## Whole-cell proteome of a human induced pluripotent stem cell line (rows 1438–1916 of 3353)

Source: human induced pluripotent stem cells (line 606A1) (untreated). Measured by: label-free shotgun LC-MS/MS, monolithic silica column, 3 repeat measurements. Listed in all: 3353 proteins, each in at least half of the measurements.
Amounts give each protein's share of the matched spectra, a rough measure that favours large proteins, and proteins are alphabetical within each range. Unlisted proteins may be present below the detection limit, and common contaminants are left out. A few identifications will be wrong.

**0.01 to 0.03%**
AASDHPPT (L-aminoadipate-semialdehyde dehydrogenase-phosphopantetheinyl transferase); ABCD3 (ATP-binding cassette sub-family D member 3); ABHD12 (Lysophosphatidylserine lipase ABHD12); ACADSB (Short/branched chain specific acyl-CoA dehydrogenase, mitochondrial); ACY1 (Aminoacylase-1); ADD2 (Beta-adducin); ADNP (Activity-dependent neuroprotector homeobox protein); AGO2 (Protein argonaute-2); AHCTF1 (Protein ELYS).
AHNAK (Neuroblast differentiation-associated protein AHNAK); AK4 (Adenylate kinase 4, mitochondrial); AKAP8L (A-kinase anchor protein 8-like); AKR7A2 (Aflatoxin B1 aldehyde reductase member 2); ALDH1B1 (Aldehyde dehydrogenase X, mitochondrial); ALDH6A1 (Methylmalonate-semialdehyde/malonate-semialdehyde dehydrogenase [acylating], mitochondrial); ALPL (Alkaline phosphatase, tissue-nonspecific isozyme); ANAPC7 (Anaphase-promoting complex subunit 7); ANK3 (Ankyrin-3).
ANP32B (Acidic leucine-rich nuclear phosphoprotein 32 family member B); ANXA11 (Annexin A11); AP1M2 (AP-1 complex subunit mu-2); APOO (MICOS complex subunit MIC26); AQR (RNA helicase aquarius); ARFGAP2 (ADP-ribosylation factor GTPase-activating protein 2); ARFIP1 (Arfaptin-1); ARL1 (ADP-ribosylation factor-like protein 1); ARPC5L (Actin-related protein 2/3 complex subunit 5-like protein).
ASH2L (Set1/Ash2 histone methyltransferase complex subunit ASH2); ASPH (Aspartyl/asparaginyl beta-hydroxylase); ATAD1 (Outer mitochondrial transmembrane helix translocase); ATL2 (Atlastin-2); ATP1B3 (Sodium/potassium-transporting ATPase subunit beta-3); ATP5ME (ATP synthase F(0) complex subunit e, mitochondrial); ATP5MF (ATP synthase F(0) complex subunit f, mitochondrial); ATP5PF (ATP synthase peripheral stalk subunit F6, mitochondrial); ATP6V1E1 (V-type proton ATPase subunit E 1).
BANF1 (Barrier-to-autointegration factor); BCAS2 (Pre-mRNA-splicing factor SPF27); BCKDHB (2-oxoisovalerate dehydrogenase subunit beta, mitochondrial); BCLAF1 (Bcl-2-associated transcription factor 1); BEND3 (BEN domain-containing protein 3); BID (BH3-interacting domain death agonist); BIRC6 (Dual E2 ubiquitin-conjugating enzyme/E3 ubiquitin-protein ligase BIRC6); BLVRA (Biliverdin reductase A); BLVRB (Flavin reductase (NADPH)).
BOLA2 (BolA-like protein 2); BRAT1 (Integrator complex assembly factor BRAT1); BRD3 (Bromodomain-containing protein 3); BYSL (Bystin); CAPG (Macrophage-capping protein); CCDC47 (PAT complex subunit CCDC47); CCNB1 (G2/mitotic-specific cyclin-B1); CDK11A (Cyclin-dependent kinase 11A); CDKN2AIPNL (CDKN2AIP N-terminal-like protein).
CECR2 (Chromatin remodeling regulator CECR2); CELF1 (CUGBP Elav-like family member 1); CENPV (Centromere protein V); CERT1 (Ceramide transfer protein); CFDP1 (Craniofacial development protein 1); CGNL1 (Cingulin-like protein 1); CHAMP1 (Chromosome alignment-maintaining phosphoprotein 1); CHCHD3 (MICOS complex subunit MIC19); CLTA (Clathrin light chain A).
CNOT9 (CCR4-NOT transcription complex subunit 9); COIL (Coilin); COPS5 (COP9 signalosome complex subunit 5); COPS7B (COP9 signalosome complex subunit 7b); COPS8 (COP9 signalosome complex subunit 8); CPOX (Oxygen-dependent coproporphyrinogen-III oxidase, mitochondrial); CPSF3 (Cleavage and polyadenylation specificity factor subunit 3); CRK (Adapter molecule crk); CRNKL1 (Crooked neck-like protein 1).
CSTB (Cystatin-B); CSTF1 (Cleavage stimulation factor subunit 1); CSTF2T (Cleavage stimulation factor subunit 2 tau variant); CTNNBL1 (Beta-catenin-like protein 1); CTR9 (RNA polymerase-associated protein CTR9 homolog); CTSA (Lysosomal protective protein); CTSB (Cathepsin B); CUL2 (Cullin-2); CYFIP1 (Cytoplasmic FMR1-interacting protein 1).
DAD1 (Dolichyl-diphosphooligosaccharide--protein glycosyltransferase subunit DAD1); DCAF7 (DDB1- and CUL4-associated factor 7); DCAKD (Dephospho-CoA kinase domain-containing protein); DDX39A (ATP-dependent RNA helicase DDX39A); DDX52 (Probable ATP-dependent RNA helicase DDX52); DDX56 (Probable ATP-dependent RNA helicase DDX56); DERA (Deoxyribose-phosphate aldolase); DHX29 (ATP-dependent RNA helicase DHX29); DIABLO (Diablo IAP-binding mitochondrial protein).
DLGAP5 (Disks large-associated protein 5); DNAAF5 (Dynein axonemal assembly factor 5); DNAJA3 (DnaJ homolog subfamily A member 3, mitochondrial); DNAJB11 (DnaJ homolog subfamily B member 11); DNAJB6 (DnaJ homolog subfamily B member 6); DNAJC11 (DnaJ homolog subfamily C member 11); DNAJC2 (DnaJ homolog subfamily C member 2); DPM1 (Dolichol-phosphate mannosyltransferase subunit 1); DYNC1LI2 (Cytoplasmic dynein 1 light intermediate chain 2).
DYNLL1 (Dynein light chain 1, cytoplasmic); ECI1 (Enoyl-CoA delta isomerase 1, mitochondrial); EEA1 (Early endosome antigen 1); EFL1 (Elongation factor-like GTPase 1); EHMT2 (Histone-lysine N-methyltransferase EHMT2); EIF1AX (Eukaryotic translation initiation factor 1A, X-chromosomal); ELOC (Elongin-C); EMC2 (ER membrane protein complex subunit 2); EP300 (Histone acetyltransferase p300).
EPN1 (Epsin-1); ERGIC1 (Endoplasmic reticulum-Golgi intermediate compartment protein 1); ETFB (Electron transfer flavoprotein subunit beta); EXOC2 (Exocyst complex component 2); EXOC4 (Exocyst complex component 4); EXOSC4 (Exosome complex component RRP41); EXOSC5 (Exosome complex component RRP46); EXOSC6 (Exosome complex component MTR3); EXOSC7 (Exosome complex component RRP42).
EXOSC9 (Exosome complex component RRP45); FADS2 (Acyl-CoA 6-desaturase); FAF2 (FAS-associated factor 2); FAHD2B (Oxaloacetate tautomerase FAHD2B, mitochondrial); FAM162A (Protein FAM162A); FAM98A (Protein FAM98A); FANCD2 (Fanconi anemia group D2 protein); FKBP1A (Peptidyl-prolyl cis-trans isomerase FKBP1A); FKBP2 (Peptidyl-prolyl cis-trans isomerase FKBP2).
FLAD1 (FAD synthase); FLII (Protein flightless-1 homolog); FSTL1 (Follistatin-related protein 1); GALNT7 (N-acetylgalactosaminyltransferase 7); GAR1 (H/ACA ribonucleoprotein complex subunit 1); GCA (Grancalcin); GEMIN4 (Gem-associated protein 4); GEMIN5 (Gem-associated protein 5); GGCT (Gamma-glutamylcyclotransferase).
GLB1 (Beta-galactosidase); GLRX5 (Glutaredoxin-related protein 5, mitochondrial); GLYR1 (Cytokine-like nuclear factor N-PAC); GNAQ (Guanine nucleotide-binding protein G(q) subunit alpha); GNL1 (Guanine nucleotide-binding protein-like 1); GNL2 (Nucleolar GTP-binding protein 2); GNPNAT1 (Glucosamine 6-phosphate N-acetyltransferase); GOLGA2 (Golgin subfamily A member 2); GOLPH3 (Golgi phosphoprotein 3).
GORASP2 (Golgi reassembly-stacking protein 2); GSS (Glutathione synthetase); GTF2E2 (Transcription initiation factor IIE subunit beta); GTF2F2 (General transcription factor IIF subunit 2); GTF3C3 (General transcription factor 3C polypeptide 3); GTF3C4 (General transcription factor 3C polypeptide 4); GYS1 (Glycogen [starch] synthase, muscle); H1-10 (Histone H1.10); HADH (Hydroxyacyl-coenzyme A dehydrogenase, mitochondrial).
HDAC1 (Histone deacetylase 1); HDHD5 (Haloacid dehalogenase-like hydrolase domain-containing 5); HIBADH (3-hydroxyisobutyrate dehydrogenase, mitochondrial); HIBCH (3-hydroxyisobutyryl-CoA hydrolase, mitochondrial); HMGN1 (Non-histone chromosomal protein HMG-14); HP1BP3 (Heterochromatin protein 1-binding protein 3); HPF1 (Histone PARylation factor 1); HSPBP1 (Hsp70-binding protein 1); HTATSF1 (17S U2 SnRNP complex component HTATSF1).
HTT (Huntingtin); IDE (Insulin-degrading enzyme); IDI1 (Isopentenyl-diphosphate Delta-isomerase 1); ILVBL (2-hydroxyacyl-CoA lyase 2); IQGAP2 (Ras GTPase-activating-like protein IQGAP2); IRF2BPL (Probable E3 ubiquitin-protein ligase IRF2BPL); ISOC2 (Isochorismatase domain-containing protein 2); JPT1 (Jupiter microtubule associated homolog 1); JPT2 (Jupiter microtubule associated homolog 2).
KAT7 (Histone acetyltransferase KAT7); L1RE1 (LINE-1 retrotransposable element ORF1 protein); LAMB1 (Laminin subunit beta-1); LAMTOR1 (Ragulator complex protein LAMTOR1); LANCL1 (Glutathione S-transferase LANCL1); LLGL1 (Lethal(2) giant larvae protein homolog 1); LRPAP1 (Alpha-2-macroglobulin receptor-associated protein); LSM3 (U6 snRNA-associated Sm-like protein LSm3); LSM5 (U6 snRNA-associated Sm-like protein LSm5).
LSM6 (U6 snRNA-associated Sm-like protein LSm6); LUZP1 (Leucine zipper protein 1); LYPLA2 (Acyl-protein thioesterase 2); MACROH2A2 (Core histone macro-H2A.2); MAD2L1 (Mitotic spindle assembly checkpoint protein MAD2A); MAK16 (Protein MAK16 homolog); MAN2B1 (Lysosomal alpha-mannosidase); MAP2K2 (Dual specificity mitogen-activated protein kinase kinase 2); MAP7 (Ensconsin).
MAPK1 (Mitogen-activated protein kinase 1); MAT2B (Methionine adenosyltransferase 2 subunit beta); MBD3 (Methyl-CpG-binding domain protein 3); MBOAT7 (Membrane-bound acylglycerophosphatidylinositol O-acyltransferase MBOAT7); MCMBP (Mini-chromosome maintenance complex-binding protein); MCU (Calcium uniporter protein, mitochondrial); MESD (LRP chaperone MESD); METTL16 (RNA N(6)-adenosine-methyltransferase METTL16); METTL3 (N(6)-adenosine-methyltransferase catalytic subunit METTL3).
MGST1 (Microsomal glutathione S-transferase 1); MIX23 (Protein MIX23); MLH1 (DNA mismatch repair protein Mlh1); MORF4L1 (Mortality factor 4-like protein 1); MPST (3-mercaptopyruvate sulfurtransferase); MRPL1 (Large ribosomal subunit protein uL1m); MRPL12 (Large ribosomal subunit protein bL12m); MRPL19 (Large ribosomal subunit protein bL19m); MRPL23 (Large ribosomal subunit protein uL23m).
MRPL37 (Large ribosomal subunit protein mL37); MRPL4 (Large ribosomal subunit protein uL4m); MRPL41 (Large ribosomal subunit protein mL41); MRPL44 (Large ribosomal subunit protein mL44); MRPL50 (Large ribosomal subunit protein mL50); MRPS22 (Small ribosomal subunit protein mS22); MRPS27 (Small ribosomal subunit protein mS27); MRPS31 (Small ribosomal subunit protein mS31); MTA1 (Metastasis-associated protein MTA1).
MTX1 (Metaxin-1); MYCBP (c-Myc-binding protein); MYG1 (MYG1 exonuclease); MYO1C (Unconventional myosin-Ic); MYO6 (Unconventional myosin-VI); NAA10 (N-alpha-acetyltransferase 10); NAA25 (N-alpha-acetyltransferase 25, NatB auxiliary subunit); NAA50 (N-alpha-acetyltransferase 50); NAGLU (Alpha-N-acetylglucosaminidase).
NANS (N-acetylneuraminate-9-phosphate synthase); NAXE (NAD(P)H-hydrate epimerase); NCLN (BOS complex subunit NCLN); NDUFA4 (Cytochrome c oxidase subunit NDUFA4); NDUFA8 (NADH dehydrogenase [ubiquinone] 1 alpha subcomplex subunit 8); NDUFAF2 (NADH dehydrogenase [ubiquinone] 1 alpha subcomplex assembly factor 2); NDUFB10 (NADH dehydrogenase [ubiquinone] 1 beta subcomplex subunit 10); NDUFB9 (NADH dehydrogenase [ubiquinone] 1 beta subcomplex subunit 9); NDUFS5 (NADH dehydrogenase [ubiquinone] iron-sulfur protein 5).
NGDN (Neuroguidin); NIBAN2 (Protein Niban 2); NIT1 (Deaminated glutathione amidase); NLE1 (Notchless protein homolog 1); NME1 (Nucleoside diphosphate kinase A); NOC3L (Nucleolar complex protein 3 homolog); NOC4L (Nucleolar complex protein 4 homolog); NOL9 (Polynucleotide 5'-hydroxyl-kinase NOL9); NOP14 (Nucleolar protein 14).
NPLOC4 (Nuclear protein localization protein 4 homolog); NRDC (Nardilysin); NSF (Vesicle-fusing ATPase); NTPCR (Cancer-related nucleoside-triphosphatase); NUDCD1 (NudC domain-containing protein 1); NUDT16L1 (Tudor-interacting repair regulator protein); NUP188 (Nucleoporin NUP188); NUP37 (Nucleoporin Nup37); NUP85 (Nuclear pore complex protein Nup85).
NUTF2 (Nuclear transport factor 2); NVL (Nuclear valosin-containing protein-like); NXN (Nucleoredoxin); OARD1 (ADP-ribose glycohydrolase OARD1); OCIAD1 (OCIA domain-containing protein 1); OGT (UDP-N-acetylglucosamine--peptide N-acetylglucosaminyltransferase 110 kDa subunit); ORC2 (Origin recognition complex subunit 2); ORC5 (Origin recognition complex subunit 5); OXCT1 (Succinyl-CoA:3-ketoacid coenzyme A transferase 1, mitochondrial).
PAF1 (RNA polymerase II-associated factor 1 homolog); PALS2 (Protein PALS2); PCCA (Propionyl-CoA carboxylase alpha chain, mitochondrial); PCMT1 (Protein-L-isoaspartate(D-aspartate) O-methyltransferase); PDCD10 (Programmed cell death protein 10); PDCD4 (Programmed cell death protein 4); PDCD5 (Programmed cell death protein 5); PDCL3 (Phosducin-like protein 3); PFDN2 (Prefoldin subunit 2).
PFDN5 (Prefoldin subunit 5); PHF5A (PHD finger-like domain-containing protein 5A); PHF6 (PHD finger protein 6); PHIP (PH-interacting protein); PHPT1 (14 kDa phosphohistidine phosphatase); PIGS (GPI-anchor transamidase component PIGS); PIK3C2A (Phosphatidylinositol 4-phosphate 3-kinase C2 domain-containing subunit alpha); PITPNB (Phosphatidylinositol transfer protein beta isoform); PLCG1 (1-phosphatidylinositol 4,5-bisphosphate phosphodiesterase gamma-1).
PLK1 (Serine/threonine-protein kinase PLK1); PLRG1 (Pleiotropic regulator 1); PNKP (Bifunctional polynucleotide phosphatase/kinase); POLD2 (DNA polymerase delta subunit 2); POLDIP2 (Polymerase delta-interacting protein 2); POLR1C (DNA-directed RNA polymerases I and III subunit RPAC1); POLR2D (DNA-directed RNA polymerase II subunit RPB4); POLR2E (DNA-directed RNA polymerases I, II, and III subunit RPABC1); POLR3A (DNA-directed RNA polymerase III subunit RPC1).
POU2F1 (POU domain, class 2, transcription factor 1); PPAN (Suppressor of SWI4 1 homolog); PPIF (Peptidyl-prolyl cis-trans isomerase F, mitochondrial); PPIH (Peptidyl-prolyl cis-trans isomerase H); PPIL3 (Peptidyl-prolyl cis-trans isomerase-like 3); PPIL4 (Peptidyl-prolyl cis-trans isomerase-like 4); PPME1 (Protein phosphatase methylesterase 1); PPOX (Protoporphyrinogen oxidase); PPP1R14B (Protein phosphatase 1 regulatory subunit 14B).
PPP1R7 (Protein phosphatase 1 regulatory subunit 7); PPP2R1B (Serine/threonine-protein phosphatase 2A 65 kDa regulatory subunit A beta isoform); PPP3CA (Protein phosphatase 3 catalytic subunit alpha); PPP4C (Serine/threonine-protein phosphatase 4 catalytic subunit); PPP6C (Serine/threonine-protein phosphatase 6 catalytic subunit); PPP6R3 (Serine/threonine-protein phosphatase 6 regulatory subunit 3); PPWD1 (Peptidylprolyl isomerase domain and WD repeat-containing protein 1); PRIM1 (DNA primase small subunit); PRKCI (Protein kinase C iota type).
PRPF3 (U4/U6 small nuclear ribonucleoprotein Prp3); PRRC2C (Protein PRRC2C); PSME4 (Proteasome activator complex subunit 4); PSMF1 (Proteasome inhibitor PI31 subunit); PTCD3 (Small ribosomal subunit protein mS39); PTGR1 (Prostaglandin reductase 1); PTK2 (Focal adhesion kinase 1); PTPN1 (Tyrosine-protein phosphatase non-receptor type 1); PTPN11 (Tyrosine-protein phosphatase non-receptor type 11).
PTRH2 (Peptidyl-tRNA hydrolase 2, mitochondrial); PUM1 (Pumilio homolog 1); PUS1 (Pseudouridylate synthase 1 homolog); PYCARD (Apoptosis-associated speck-like protein containing a CARD); PYCR1 (Pyrroline-5-carboxylate reductase 1, mitochondrial); PYGL (Glycogen phosphorylase, liver form); PYM1 (Partner of Y14 and mago); QSER1 (Glutamine and serine-rich protein 1); RAB3D (Ras-related protein Rab-3D).
RAB3GAP1 (Rab3 GTPase-activating protein catalytic subunit); RAB5A (Ras-related protein Rab-5A); RAB6A (Ras-related protein Rab-6A); RAB9A (Ras-related protein Rab-9A); RAC1 (Ras-related C3 botulinum toxin substrate 1); RAE1 (mRNA export factor RAE1); RALA (Ras-related protein Ral-A); RAVER1 (Ribonucleoprotein PTB-binding 1); RBM10 (RNA-binding protein 10).
RBM15 (RNA-binding protein 15); RBM17 (Splicing factor 45); RBM26 (RNA-binding protein 26); RBM27 (RNA-binding protein 27); RBPMS2 (RNA-binding protein with multiple splicing 2); RCOR2 (REST corepressor 2); RHOT2 (Mitochondrial Rho GTPase 2); RIDA (2-iminobutanoate/2-iminopropanoate deaminase); RNF40 (E3 ubiquitin-protein ligase BRE1B).
RNMT (mRNA cap guanine-N(7) methyltransferase); RO60 (RNA-binding protein RO60); RPAP3 (RNA polymerase II-associated protein 3); RPF2 (Ribosome production factor 2 homolog); RPL19 (Large ribosomal subunit protein eL19); RPL21 (Large ribosomal subunit protein eL21); RPL22L1 (Ribosomal protein eL22-like); RPL36A (Large ribosomal subunit protein eL42); RPRD1B (Regulation of nuclear pre-mRNA domain-containing protein 1B).
RPS27L (Ribosomal protein eS27-like); RPS28 (Small ribosomal subunit protein eS28); RRAS2 (Ras-related protein R-Ras2); RRM2 (Ribonucleoside-diphosphate reductase subunit M2); RSF1 (Remodeling and spacing factor 1); S100A13 (Protein S100-A13); SAAL1 (Protein SAAL1); SCAF8 (SR-related and CTD-associated factor 8); SDHB (Succinate dehydrogenase [ubiquinone] iron-sulfur subunit, mitochondrial).
SEC11A (Signal peptidase complex catalytic subunit SEC11A); SEC23A (Protein transport protein Sec23A); SEC23IP (SEC23-interacting protein); SEH1L (Nucleoporin SEH1); SELENOH (Selenoprotein H); SEPTIN10 (Septin-10); SF3A2 (Splicing factor 3A subunit 2); SF3B5 (Splicing factor 3B subunit 5); SFRP1 (Secreted frizzled-related protein 1).
SH3BGRL (Adapter SH3BGRL); SHMT1 (Serine hydroxymethyltransferase, cytosolic); SLC29A1 (Equilibrative nucleoside transporter 1); SMARCAD1 (SWI/SNF-related matrix-associated actin-dependent regulator of chromatin subfamily A containing DEAD/H box 1); SMPD4 (Sphingomyelin phosphodiesterase 4); SNRPB2 (U2 small nuclear ribonucleoprotein B''); SNX3 (Sorting nexin-3); SNX5 (Sorting nexin-5); SNX6 (Sorting nexin-6).
SPC24 (Kinetochore protein Spc24); SPCS2 (Signal peptidase complex subunit 2); SPTLC1 (Serine palmitoyltransferase 1); SRP9 (Signal recognition particle 9 kDa protein); SRPK1 (SRSF protein kinase 1); SRPRA (Signal recognition particle receptor subunit alpha); SSR1 (Translocon-associated protein subunit alpha); STAT1 (Signal transducer and activator of transcription 1-alpha/beta); STRN (Striatin).
SUB1 (Activated RNA polymerase II transcriptional coactivator p15); SUCLG2 (Succinate--CoA ligase [GDP-forming] subunit beta, mitochondrial); SUPT5H (Transcription elongation factor SPT5); SURF4 (Surfeit locus protein 4); SURF6 (Surfeit locus protein 6); SWAP70 (Switch-associated protein 70); TACC3 (Transforming acidic coiled-coil-containing protein 3); TARS2 (Threonine--tRNA ligase, mitochondrial); TBC1D15 (TBC1 domain family member 15).
TBL1XR1 (F-box-like/WD repeat-containing protein TBL1XR1); TFAM (Transcription factor A, mitochondrial); TFCP2 (Alpha-globin transcription factor CP2); THOC3 (THO complex subunit 3); THOC6 (THO complex subunit 6); THUMPD1 (THUMP domain-containing protein 1); TIA1 (Cytotoxic granule associated RNA binding protein TIA1); TIMM8B (Mitochondrial import inner membrane translocase subunit Tim8 B); TK1 (Thymidine kinase, cytosolic).
TMED9 (Transmembrane emp24 domain-containing protein 9); TMEM33 (Transmembrane protein 33); TOMM22 (Mitochondrial import receptor subunit TOM22 homolog); TOMM34 (Mitochondrial import receptor subunit TOM34); TPD52 (Tumor protein D52); TPP1 (Tripeptidyl-peptidase 1); TPX2 (Targeting protein for Xklp2); TRA2A (Transformer-2 protein homolog alpha); TRIM33 (E3 ubiquitin-protein ligase TRIM33).
TRIP12 (E3 ubiquitin-protein ligase TRIP12); TRMT1 (tRNA (guanine(26)-N(2))-dimethyltransferase); TRNT1 (CCA tRNA nucleotidyltransferase 1, mitochondrial); TSR1 (Pre-rRNA-processing protein TSR1 homolog); TTC1 (Tetratricopeptide repeat protein 1); TTI1 (TELO2-interacting protein 1 homolog); TUBA4A (Tubulin alpha-4A chain); TUBB6 (Tubulin beta-6 chain); TUBG1 (Tubulin gamma-1 chain).
TXLNA (Alpha-taxilin); TXNRD1 (Thioredoxin reductase 1, cytoplasmic); UBE2C (Ubiquitin-conjugating enzyme E2 C); UBE2M (NEDD8-conjugating enzyme Ubc12); UBE3A (Ubiquitin-protein ligase E3A); UCHL5 (Ubiquitin carboxyl-terminal hydrolase isozyme L5); UFM1 (Ubiquitin-fold modifier 1); UNC45A (Protein unc-45 homolog A); UQCRB (Cytochrome b-c1 complex subunit 7).
URB1 (Nucleolar pre-ribosomal-associated protein 1); UROD (Uroporphyrinogen decarboxylase); USP48 (Ubiquitin carboxyl-terminal hydrolase 48); UTP3 (Something about silencing protein 10); UTP6 (U3 small nucleolar RNA-associated protein 6 homolog); VAPA (Vesicle-associated membrane protein-associated protein A); VAT1L (Synaptic vesicle membrane protein VAT-1 homolog-like); VBP1 (Prefoldin subunit 3); VIRMA (Protein virilizer homolog).
VPS4B (Vacuolar protein sorting-associated protein 4B); VSNL1 (Visinin-like protein 1); VTA1 (Vacuolar protein sorting-associated protein VTA1 homolog); WAPL (Wings apart-like protein homolog); WBP11 (WW domain-binding protein 11); WDR5 (WD repeat-containing protein 5); WDR77 (Methylosome protein WDR77); XPO4 (Exportin-4); ZC3H14 (Zinc finger CCCH domain-containing protein 14).
ZC3H4 (Zinc finger CCCH domain-containing protein 4); ZC3HAV1 (Zinc finger CCCH-type antiviral protein 1); ZCCHC3 (Zinc finger CCHC domain-containing protein 3); ZNF281 (Zinc finger protein 281); ZNF462 (Zinc finger protein 462).

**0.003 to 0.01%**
ANXA3 (Annexin A3); BDH2 (Dehydrogenase/reductase SDR family member 6); BTF3L4 (Transcription factor BTF3 homolog 4); CLNS1A (Methylosome subunit pICln); COPS3 (COP9 signalosome complex subunit 3); COX17 (Cytochrome c oxidase copper chaperone); CRTAP (Cartilage-associated protein); EIF1 (Eukaryotic translation initiation factor 1); F11R (Junctional adhesion molecule A); FAU (Ubiquitin-like FUBI-ribosomal protein eS30 fusion protein); GTF3C5 (General transcription factor 3C polypeptide 5); LRWD1 (Leucine-rich repeat and WD repeat-containing protein 1); MSI1 (RNA-binding protein Musashi homolog 1); NUFIP2 (FMR1-interacting protein NUFIP2); PEA15 (Astrocytic phosphoprotein PEA-15).
PNO1 (RNA-binding protein PNO1); RPL36 (Large ribosomal subunit protein eL36); RRP1 (Ribosomal RNA processing protein 1 homolog A); SLC25A4 (ADP/ATP translocase 1); SLC4A7 (Sodium bicarbonate cotransporter 3); SREK1 (Splicing regulatory glutamine/lysine-rich protein 1); STT3B (Dolichyl-diphosphooligosaccharide--protein glycosyltransferase subunit STT3B); SUMO1 (Small ubiquitin-related modifier 1); UBLCP1 (Ubiquitin-like domain-containing CTD phosphatase 1).